== Danio rerio scp2a Sterol carrier protein 2 ==

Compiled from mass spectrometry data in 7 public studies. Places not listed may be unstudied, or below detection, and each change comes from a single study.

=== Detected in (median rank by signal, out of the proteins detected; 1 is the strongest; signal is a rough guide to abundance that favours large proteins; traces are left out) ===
• liver  rank 120 of 3000 (2 studies, 94 to 140)
• larval trunk  rank 910 of 5700 (1 study)
• ventricle  rank 1100 of 5000 (1 study)
• atrium  rank 1400 of 5300 (1 study)
• embryo  rank 1500 of 3800 (1 study)
• PAC2 cells  rank 2600 of 6400 (1 study)

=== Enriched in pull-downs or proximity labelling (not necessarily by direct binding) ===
• BONCAT (DBCO-agarose click) pull-downs from whole zebrafish larvae | AHA-labeled (12 h, day) vs unlabeled control | quantified only in AHA day (n=3)